Membrane-fraction proteome of cultured mouse hepatic stellate cells without liver fluke exposure [1-297 of 3862]

Hepatic stellate cells are liver pericytes that turn into myofibroblast-like cells when activated and are central to liver fibrosis. They were used as a host cell type to model what juveniles of the liver fluke Fasciola hepatica encounter in the liver. This page covers the membrane fraction of unexposed control cultures.

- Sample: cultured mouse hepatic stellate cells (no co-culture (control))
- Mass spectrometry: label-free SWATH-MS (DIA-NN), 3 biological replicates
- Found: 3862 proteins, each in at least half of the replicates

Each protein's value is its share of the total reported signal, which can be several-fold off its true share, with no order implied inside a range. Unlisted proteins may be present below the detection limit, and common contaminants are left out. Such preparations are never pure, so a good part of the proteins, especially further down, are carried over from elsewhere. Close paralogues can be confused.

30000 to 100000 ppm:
Gene	Protein name	Known location
Actg1	Actin, cytoplasmic 2	cytoplasm and cytoskeleton
Vim	Vimentin	cytoplasm and cytoskeleton

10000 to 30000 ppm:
Gene name	Description	Known location
Atp5f1b	ATP synthase F(1) complex catalytic subunit beta, mitochondrial	mitochondrion
Calr	Calreticulin	endoplasmic reticulum and cytoplasm
Hsp90b1	Endoplasmin	endoplasmic reticulum and sarcoplasmic reticulum lumen
Hspa5	Endoplasmic reticulum chaperone BiP	endoplasmic reticulum and melanosome
Hspd1	60 kDa heat shock protein, mitochondrial	mitochondrion
P4hb	Protein disulfide-isomerase	endoplasmic reticulum and melanosome
Pdia3	Protein disulfide-isomerase A3	endoplasmic reticulum and melanosome

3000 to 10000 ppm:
Gene	Protein	Known location
Ahnak	AHNAK nucleoprotein	
Aldh2	Aldehyde dehydrogenase, mitochondrial	mitochondrion
Atp5f1a	ATP synthase F(1) complex subunit alpha, mitochondrial	mitochondrion and cell membrane
Canx	Calnexin	endoplasmic reticulum and mitochondrion
Got2	Aspartate aminotransferase, mitochondrial	mitochondrion and cell membrane
H2bc7/H2bc14/H2bc3/…	Histone H2B type 1-F/J/L	nucleus and chromosome
Hnrnpa2b1	Heterogeneous nuclear ribonucleoproteins A2/B1	nucleus and nucleoplasm
Hnrnpa3	Heterogeneous nuclear ribonucleoprotein A3	nucleus
Hnrnpab	Heterogeneous nuclear ribonucleoprotein A/B	nucleus and cytoplasm
Hnrnpc	Heterogeneous nuclear ribonucleoproteins C1/C2	nucleus
Hnrnpu	Heterogeneous nuclear ribonucleoprotein U	nucleus and chromosome
Hspa8	Heat shock cognate 71 kDa protein	cytoplasm and melanosome
Hspa9	Stress-70 protein, mitochondrial	mitochondrion and nucleus
Hspe1	10 kDa heat shock protein, mitochondrial	mitochondrion
Lamp2	Lysosome-associated membrane glycoprotein 2	lysosome and endosome membrane
Mdh2	Malate dehydrogenase, mitochondrial	mitochondrion
Ncl	Nucleolin	nucleus and nucleolus
Npm1	Nucleophosmin	nucleus and nucleolus
Oat	Ornithine aminotransferase, mitochondrial	mitochondrion
Pdia6	Protein disulfide-isomerase A6	endoplasmic reticulum and cell membrane
Ptgis	Prostacyclin synthase	endoplasmic reticulum
Rab35	Ras-related protein Rab-35	cell membrane and membrane
Rab7a	Ras-related protein Rab-7a	cytoplasmic vesicle and phagosome membrane
Rap1a/Rap1b	Ras-related protein Rap-1A	cell membrane and cell junction
Rhoc/Rhoa	Rho-related GTP-binding protein RhoC	cell membrane and cleavage furrow
Rtn4	Reticulon-4	endoplasmic reticulum and cell membrane
Shmt2	Serine hydroxymethyltransferase, mitochondrial	mitochondrion and cytoplasm
Slc25a3	Solute carrier family 25 member 3	mitochondrion
Slc25a4/Slc25a5	ADP/ATP translocase 1	mitochondrion and membrane
Slc25a5	ADP/ATP translocase 2	mitochondrion and membrane

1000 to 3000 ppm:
Gene	Protein	Known location
Acadl	Long-chain specific acyl-CoA dehydrogenase, mitochondrial	mitochondrion
Aco2	Aconitate hydratase, mitochondrial	mitochondrion
Acta2	Actin, aortic smooth muscle	cytoplasm and cytoskeleton
Ak2	Adenylate kinase 2, mitochondrial	mitochondrion
Aldh18a1	Delta-1-pyrroline-5-carboxylate synthase	mitochondrion
Anxa2	Annexin A2	secreted and extracellular space
Arf4/Arf1/Arf5	ADP-ribosylation factor 4	Golgi and membrane
Atp1a1	Sodium/potassium-transporting ATPase subunit alpha-1	cell membrane and basolateral cell membrane
Atp5f1c	ATP synthase F(1) complex subunit gamma, mitochondrial	mitochondrion
Atp5f1d	ATP synthase F(1) complex subunit delta, mitochondrial	mitochondrion
Atp5mf	ATP synthase F(0) complex subunit f, mitochondrial	mitochondrion
Atp5po	ATP synthase peripheral stalk subunit OSCP, mitochondrial	mitochondrion
Bsg	Basigin	cell membrane and photoreceptor inner segment
C4b	Complement C4-B	secreted and cell surface
Calu	Calumenin	endoplasmic reticulum and Golgi
Cct2	T-complex protein 1 subunit beta	cytoplasm
Cd44	CD44 antigen	cell membrane and cell projection
Cltc	Clathrin heavy chain 1	cytoplasmic vesicle membrane and membrane
Cox4i1	Cytochrome c oxidase subunit 4 isoform 1, mitochondrial	mitochondrion
Cs	Citrate synthase, mitochondrial	mitochondrion
Cyb5a	Cytochrome b5	endoplasmic reticulum and microsome membrane
Cyb5r3	NADH-cytochrome b5 reductase 3	endoplasmic reticulum and mitochondrion
Ddx21	Nucleolar RNA helicase 2	nucleus and nucleolus
Ddx5	Probable ATP-dependent RNA helicase DDX5	nucleus and nucleolus
Dlat	Dihydrolipoyllysine-residue acetyltransferase component of pyruvate dehydrogenase complex, mitochondrial	mitochondrion
Dld	Dihydrolipoyl dehydrogenase, mitochondrial	mitochondrion and nucleus
Dlst	Dihydrolipoyllysine-residue succinyltransferase component of 2-oxoglutarate dehydrogenase complex, mitochondrial	mitochondrion and nucleus
Eef1a1	Elongation factor 1-alpha 1	cytoplasm and nucleus
Eef2	Elongation factor 2	cytoplasm and nucleus
Elavl1	ELAV-like protein 1	cytoplasm and nucleus
Etfa	Electron transfer flavoprotein subunit alpha, mitochondrial	mitochondrion
Etfb	Electron transfer flavoprotein subunit beta	mitochondrion
Fbl	rRNA 2'-O-methyltransferase fibrillarin	nucleus and nucleolus
Fh	Fumarate hydratase, mitochondrial	mitochondrion and cytoplasm
Fkbp10	Peptidyl-prolyl cis-trans isomerase FKBP10	endoplasmic reticulum
Flna	Filamin-A	cytoplasm and cell cortex
Fntb	Protein farnesyltransferase subunit beta	
Ganab	Neutral alpha-glucosidase AB	endoplasmic reticulum and Golgi
Gapdh	Glyceraldehyde-3-phosphate dehydrogenase	cytoplasm and cytosol
Gls	Glutaminase kidney isoform, mitochondrial	mitochondrion and cytoplasm
Glud1	Glutamate dehydrogenase 1, mitochondrial	mitochondrion and endoplasmic reticulum
Gng12	Guanine nucleotide-binding protein G(I)/G(S)/G(O) subunit gamma-12	cell membrane
Grpel1	GrpE protein homolog 1, mitochondrial	mitochondrion
H3-5/H3c1/H3c2/…	Histone H3.3C	nucleus and chromosome
H4c1	Histone H4	nucleus and chromosome
Hnrnpa1	Heterogeneous nuclear ribonucleoprotein A1	nucleus and cytoplasm
Hnrnpd	Heterogeneous nuclear ribonucleoprotein D0	nucleus and cytoplasm
Hnrnpk	Heterogeneous nuclear ribonucleoprotein K	cytoplasm and nucleus
Hnrnpl	Heterogeneous nuclear ribonucleoprotein L	nucleus and nucleoplasm
Hnrnpm	Heterogeneous nuclear ribonucleoprotein M	nucleus
Hsp90ab1	Heat shock protein HSP 90-beta	cytoplasm and melanosome
Hyou1	Hypoxia up-regulated protein 1	endoplasmic reticulum
Idh3a	Isocitrate dehydrogenase [NAD] subunit alpha, mitochondrial	mitochondrion
Itgb1	Integrin beta-1	cell membrane and cell projection
Kpnb1	Importin subunit beta-1	cytoplasm and nucleus
Lamp1	Lysosome-associated membrane glycoprotein 1	lysosome and endosome membrane
Lgals1	Galectin-1	secreted and extracellular space
Lrp1	Prolow-density lipoprotein receptor-related protein 1	cell membrane and membrane
Lrrc59	Leucine-rich repeat-containing protein 59	microsome membrane and endoplasmic reticulum
Mtco2	Cytochrome c oxidase subunit 2	mitochondrion
Mybbp1a	Myb-binding protein 1A	nucleus and nucleolus
Myl12a	Myosin, light chain 12A, regulatory, non-sarcomeric	
Myl9	Myosin regulatory light polypeptide 9	cytoplasm and cytoskeleton
Nfu1	NFU1 iron-sulfur cluster scaffold homolog, mitochondrial	mitochondrion and cytoplasm
Nme1	Nucleoside diphosphate kinase A	cytoplasm and nucleus
Nvl	Nuclear valosin-containing protein-like	nucleus and nucleolus
Oxct1	Succinyl-CoA:3-ketoacid coenzyme A transferase 1, mitochondrial	mitochondrion
P4ha1	Prolyl 4-hydroxylase subunit alpha-1	endoplasmic reticulum
Pck2	Phosphoenolpyruvate carboxykinase [GTP], mitochondrial	mitochondrion
Pdha1	Pyruvate dehydrogenase E1 component subunit alpha, somatic form, mitochondrial	mitochondrion
Pdia4	Protein disulfide-isomerase A4	endoplasmic reticulum and melanosome
Pdk3	[Pyruvate dehydrogenase (acetyl-transferring)] kinase isozyme 3, mitochondrial	mitochondrion
Pgrmc1	Membrane-associated progesterone receptor component 1	microsome membrane and endoplasmic reticulum
Phb1	Prohibitin 1	mitochondrion and nucleus
Plec	Plectin	cytoplasm and cytoskeleton
Por	NADPH--cytochrome P450 reductase	endoplasmic reticulum
Ppib	Peptidyl-prolyl cis-trans isomerase B	endoplasmic reticulum and melanosome
Prdx1	Peroxiredoxin-1	cytoplasm
Prdx3	Thioredoxin-dependent peroxide reductase, mitochondrial	mitochondrion and cytoplasm
Prdx4	Peroxiredoxin-4	cytoplasm and endoplasmic reticulum
Prdx5	Peroxiredoxin-5, mitochondrial	mitochondrion and cytoplasm
Ptgs1	Prostaglandin G/H synthase 1	microsome membrane and endoplasmic reticulum
Rab11b/Rab11a	Ras-related protein Rab-11B	recycling endosome membrane and cytoplasmic vesicle
Rab1a	Ras-related protein Rab-1A	Golgi and endoplasmic reticulum
Rab1b	Ras-related protein Rab-1B	cytoplasm and membrane
Rab2a	Ras-related protein Rab-2A	endoplasmic reticulum and melanosome
Rab5c	Ras-related protein Rab-5C	cell membrane and early endosome membrane
Rab6a	Ras-related protein Rab-6A	Golgi and cytoplasmic vesicle
Rpl10a	Large ribosomal subunit protein uL1	cytoplasm
Rpl12	Large ribosomal subunit protein uL11	cytoplasm
Rpl13	Large ribosomal subunit protein eL13	cytoplasm
Rpl13a	Large ribosomal subunit protein uL13	cytoplasm
Rpl15	Large ribosomal subunit protein eL15	cytoplasm
Rpl18	Large ribosomal subunit protein eL18	cytoplasm and cytosol
Rpl19	Large ribosomal subunit protein eL19	cytoplasm
Rpl22	Large ribosomal subunit protein eL22	cytoplasm
Rpl26	Large ribosomal subunit protein uL24	cytoplasm
Rpl27	Large ribosomal subunit protein eL27	cytoplasm and cytosol
Rpl27a	Large ribosomal subunit protein uL15	cytoplasm
Rpl31	Large ribosomal subunit protein eL31	cytoplasm
Rpl4	Large ribosomal subunit protein uL4	cytoplasm
Rpl6	Large ribosomal subunit protein eL6	cytoplasm and cytosol
Rpl7a	Large ribosomal subunit protein eL8	cytoplasm
Rpl8	Large ribosomal subunit protein uL2	cytoplasm
Rps11	Small ribosomal subunit protein uS17	cytoplasm and nucleus
Rps13	Small ribosomal subunit protein uS15	cytoplasm and nucleus
Rps15a	Small ribosomal subunit protein uS8	cytoplasm and nucleus
Rps18	Small ribosomal subunit protein uS13	cytoplasm
Rps25	Small ribosomal subunit protein eS25	cytoplasm
Rps26	Small ribosomal subunit protein eS26	cytoplasm and cytosol
Rps27a	Ubiquitin-ribosomal protein eS31 fusion protein	cytoplasm and nucleus
Rps3a	Small ribosomal subunit protein eS1	cytoplasm and nucleus
Rps4x	Small ribosomal subunit protein eS4	cytoplasm and nucleus
Rps6	Small ribosomal subunit protein eS6	cytoplasm and nucleus
Rps9	Small ribosomal subunit protein uS4	cytoplasm and nucleus
Rtn3	Reticulon-3	endoplasmic reticulum and Golgi
Sdhb	Succinate dehydrogenase [ubiquinone] iron-sulfur subunit, mitochondrial	mitochondrion
Serpinh1	Serpin H1	endoplasmic reticulum
Slc3a2	Amino acid transporter heavy chain SLC3A2	apical cell membrane and cell membrane
Snrnp70	U1 small nuclear ribonucleoprotein 70 kDa	nucleus and nucleoplasm
Snrpb	Small nuclear ribonucleoprotein-associated protein B	cytoplasm and cytosol
Snrpd3	Small nuclear ribonucleoprotein Sm D3	cytoplasm and cytosol
Snrpe	Small nuclear ribonucleoprotein E	cytoplasm and cytosol
Srsf1	Serine/arginine-rich splicing factor 1	cytoplasm and nucleus
Srsf3	Serine/arginine-rich splicing factor 3	nucleus and cytoplasm
Surf4	Surfeit locus protein 4	endoplasmic reticulum and Golgi
Tagln2	Transgelin-2	
Tpm1	Tropomyosin alpha-1 chain	cytoplasm and cytoskeleton
transcript=maker-scaffold10x_13_pilon-snap-gene-2.125-mRNA-1		
transcript=maker-scaffold10x_592_pilon-snap-gene-0.21-mRNA-1		
transcript=maker-scaffold10x_62_pilon-snap-gene-0.31-mRNA-1		
transcript=maker-scaffold10x_794_pilon-snap-gene-0.126-mRNA-1		
Trap1	Heat shock protein 75 kDa, mitochondrial	mitochondrion
Tuba4a	Tubulin alpha-4A chain	cytoplasm and cytoskeleton
Tubb5	Tubulin beta-5 chain	cytoplasm and cytoskeleton
Txndc5	Thioredoxin domain-containing protein 5	endoplasmic reticulum
Vat1	Synaptic vesicle membrane protein VAT-1 homolog	cytoplasm and mitochondrion
Vdac1	Non-selective voltage-gated ion channel VDAC1	mitochondrion and cell membrane

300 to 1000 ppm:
Gene name	Protein name	Known location
Abcb6	ATP-binding cassette sub-family B member 6	cell membrane and mitochondrion
Acat1	Acetyl-CoA acetyltransferase, mitochondrial	mitochondrion
Acot2	Acyl-coenzyme A thioesterase 2, mitochondrial	mitochondrion
Acot9	Acyl-coenzyme A thioesterase 9, mitochondrial	mitochondrion
Aldoa	Fructose-bisphosphate aldolase A	cytoplasm and myofibril
Ap2m1	AP-2 complex subunit mu	cell membrane and membrane
Ap2s1	AP-2 complex subunit sigma	cell membrane and membrane
Arl8a/Arl8b	ADP-ribosylation factor-like protein 8A	late endosome membrane and lysosome
Atp2a2	Sarcoplasmic/endoplasmic reticulum calcium ATPase 2	endoplasmic reticulum and sarcoplasmic reticulum membrane
Atp5f1e	ATP synthase F(1) complex subunit epsilon, mitochondrial	mitochondrion
Atp5pb	ATP synthase peripheral stalk subunit b, mitochondrial	mitochondrion
C1qbp	Complement component 1 Q subcomponent-binding protein, mitochondrial	mitochondrion and nucleus
Cct3	T-complex protein 1 subunit gamma	cytoplasm
Cct4	T-complex protein 1 subunit delta	cytoplasm and melanosome
Cct5	T-complex protein 1 subunit epsilon	cytoplasm and cytoskeleton
Cct6a	T-complex protein 1 subunit zeta	cytoplasm
Cct7	T-complex protein 1 subunit eta	cytoplasm
Cct8	T-complex protein 1 subunit theta	cytoplasm and cytoskeleton
Cd63	CD63 antigen	cell membrane and lysosome
Chchd2	Coiled-coil-helix-coiled-coil-helix domain-containing protein 2	nucleus and mitochondrion
Ckap4	Cytoskeleton-associated protein 4	endoplasmic reticulum and cell membrane
Cnn2	Calponin-2	
Cox5b	Cytochrome c oxidase subunit 5B, mitochondrial	mitochondrion
Cox6c	Cytochrome c oxidase subunit 6C	mitochondrion
Cyp51a1	Lanosterol 14-alpha demethylase	endoplasmic reticulum and microsome membrane
Ddost	Dolichyl-diphosphooligosaccharide--protein glycosyltransferase 48 kDa subunit	endoplasmic reticulum
Dhx9	ATP-dependent RNA helicase A	nucleus and nucleoplasm
Eef1g	Elongation factor 1-gamma	
Eno1	Alpha-enolase	cytoplasm and cell membrane
Erp29	Endoplasmic reticulum resident protein 29	endoplasmic reticulum and melanosome
Flnb	Filamin-B	cytoplasm and cell cortex
Fv4	MLV-related proviral Env polyprotein	virion membrane and cell membrane
Gatd3	Glutamine amidotransferase-like class 1 domain-containing protein 3, mitochondrial	mitochondrion
Gna13	Guanine nucleotide-binding protein subunit alpha-13	membrane and melanosome
Gnai2	Guanine nucleotide-binding protein G(i) subunit alpha-2	cytoplasm and cytoskeleton
Gnb1	Guanine nucleotide-binding protein G(I)/G(S)/G(T) subunit beta-1	
Gpd2	Glycerol-3-phosphate dehydrogenase, mitochondrial	mitochondrion
Hadha	Trifunctional enzyme subunit alpha, mitochondrial	mitochondrion
Hadhb	Trifunctional enzyme subunit beta, mitochondrial	mitochondrion and endoplasmic reticulum
Hmox1	Heme oxygenase 1	endoplasmic reticulum
Hsd17b12	Very-long-chain 3-oxoacyl-CoA reductase	endoplasmic reticulum
Hsp90aa1	Heat shock protein HSP 90-alpha	nucleus and cytoplasm
Idh2	Isocitrate dehydrogenase [NADP], mitochondrial	mitochondrion
Idh3b	Isocitrate dehydrogenase [NAD] subunit, mitochondrial	
Kpna2	Importin subunit alpha-1	cytoplasm and nucleus
Lonp1	Lon protease homolog, mitochondrial	mitochondrion
Lrpprc	Leucine-rich PPR motif-containing protein, mitochondrial	mitochondrion and nucleus
Maoa	Amine oxidase [flavin-containing] A	mitochondrion
Mthfd1l	Monofunctional C1-tetrahydrofolate synthase, mitochondrial	mitochondrion
Mug1	Murinoglobulin-1	secreted
Myadm	Myeloid-associated differentiation marker	membrane
Myh14	Myosin-14	
Nmt1	Glycylpeptide N-tetradecanoyltransferase 1	cytoplasm and cytosol
Nono	Non-POU domain-containing octamer-binding protein	nucleus and nucleolus
Nop56	Nucleolar protein 56	nucleus and nucleolus
Nup93	Nuclear pore complex protein Nup93	nucleus and nuclear pore complex
Ogdh	2-oxoglutarate dehydrogenase complex component E1	mitochondrion and nucleus
Pabpc1	Polyadenylate-binding protein 1	cytoplasm and stress granule
Pc	Pyruvate carboxylase, mitochondrial	mitochondrion
Pdhb	Pyruvate dehydrogenase E1 component subunit beta, mitochondrial	mitochondrion
Pgrmc2	Membrane-associated progesterone receptor component 2	membrane and nucleus
Phb2	Prohibitin-2	mitochondrion and cytoplasm
Pkm	Pyruvate kinase PKM	cytoplasm and nucleus
Plp2	Proteolipid protein 2	membrane
Ppia	Peptidyl-prolyl cis-trans isomerase A	cytoplasm and secreted
Prkcsh	Glucosidase 2 subunit beta	endoplasmic reticulum
Ptbp1	Polypyrimidine tract-binding protein 1	nucleus
Rab10	Ras-related protein Rab-10	cytoplasmic vesicle membrane and Golgi
Rab14	Ras-related protein Rab-14	recycling endosome and early endosome membrane
Rab18	Ras-related protein Rab-18	endoplasmic reticulum and Golgi
Rac1	Ras-related C3 botulinum toxin substrate 1	cell membrane and melanosome
Raly	RNA-binding protein Raly	nucleus
Ran	GTP-binding nuclear protein Ran	nucleus and cytoplasm
Rbbp4/Rbbp7	Histone-binding protein RBBP4	nucleus and chromosome
Rbmx	RNA-binding motif protein, X chromosome	nucleus
Rnps1	RNA-binding protein with serine-rich domain 1	nucleus and cytoplasm
Rpl14	Large ribosomal subunit protein eL14	cytoplasm
Rpl3	Large ribosomal subunit protein uL3	nucleus and nucleolus
Rpl34	Large ribosomal subunit protein eL34	cytoplasm and cytosol
Rpl35	Large ribosomal subunit protein uL29	cytoplasm
Rpl35a	Large ribosomal subunit protein eL33	cytoplasm
Rpl5	Large ribosomal subunit protein uL18	cytoplasm and nucleus
Rpl7	Large ribosomal subunit protein uL30	cytoplasm
Rplp1	Large ribosomal subunit protein P1	
Rplp2	Large ribosomal subunit protein P2	
Rpn1	Dolichyl-diphosphooligosaccharide--protein glycosyltransferase subunit 1	endoplasmic reticulum
Rps14	Small ribosomal subunit protein uS11	cytoplasm and nucleus
Rps16	Small ribosomal subunit protein uS9	cytoplasm and nucleus
Rps2	Small ribosomal subunit protein uS5	cytoplasm and nucleus
Rps20	Small ribosomal subunit protein uS10	cytoplasm
Rps28	Small ribosomal subunit protein eS28	cytoplasm and cytosol
Rps3	Small ribosomal subunit protein uS3	cytoplasm and nucleus
Rps8	Small ribosomal subunit protein eS8	cytoplasm and membrane
Rpsa	Small ribosomal subunit protein uS2	cell membrane and cytoplasm
Sdha	Succinate dehydrogenase [ubiquinone] flavoprotein subunit, mitochondrial	mitochondrion
Sepsecs	O-phosphoseryl-tRNA(Sec) selenium transferase	cytoplasm
Sfpq	Splicing factor, proline- and glutamine-rich	nucleus and cytoplasm
Slc2a1	Solute carrier family 2, facilitated glucose transporter member 1	cell membrane and photoreceptor inner segment
Snrpd2	Small nuclear ribonucleoprotein Sm D2	cytoplasm and cytosol
Srsf7	Serine/arginine-rich splicing factor 7	nucleus and cytoplasm
Ssr1	Translocon-associated protein subunit alpha	endoplasmic reticulum
Sucla2	Succinate--CoA ligase [ADP-forming] subunit beta, mitochondrial	mitochondrion
Suclg1	Succinate--CoA ligase [ADP/GDP-forming] subunit alpha, mitochondrial	mitochondrion
Syncrip	Heterogeneous nuclear ribonucleoprotein Q	nucleus and nucleoplasm
Tcp1	T-complex protein 1 subunit alpha	cytoplasm and cytosol
Tfrc	Transferrin receptor protein 1	cell membrane and melanosome
Tmx3	Protein disulfide-isomerase TMX3	endoplasmic reticulum
Tpm4	Tropomyosin alpha-4 chain	cytoplasm and cytoskeleton
transcript=maker-scaffold10x_1459_pilon-snap-gene-0.36-mRNA-1		
transcript=maker-scaffold10x_2706_pilon-snap-gene-0.15-mRNA-1		
transcript=maker-scaffold10x_520_pilon-snap-gene-0.12-mRNA-1		
Tuba1a/Tuba1c	Tubulin alpha-1A chain	cytoplasm and cytoskeleton
Tufm	Elongation factor Tu, mitochondrial	mitochondrion
Txndc12	Thioredoxin domain-containing protein 12	endoplasmic reticulum
U2af1	Splicing factor U2AF 35 kDa subunit	nucleus
Uba1	Ubiquitin-like modifier-activating enzyme 1	cytoplasm and mitochondrion
Uqcrc1	Cytochrome b-c1 complex subunit 1, mitochondrial	mitochondrion
Vapa	Vesicle-associated membrane protein-associated protein A	endoplasmic reticulum and cell membrane
Vcam1	Vascular cell adhesion protein 1	cell membrane and secreted
Vdac2	Non-selective voltage-gated ion channel VDAC2	mitochondrion and membrane

Cytoplasmic actin and vimentin lead the list, followed by mitochondrial chaperonins and ER chaperones, typical of a crude membrane preparation. Prostacyclin synthase (Ptgis) and integrin beta-1 are among the more abundant proteins. Nuclear hnRNPs and histones show that some nuclear material co-purified.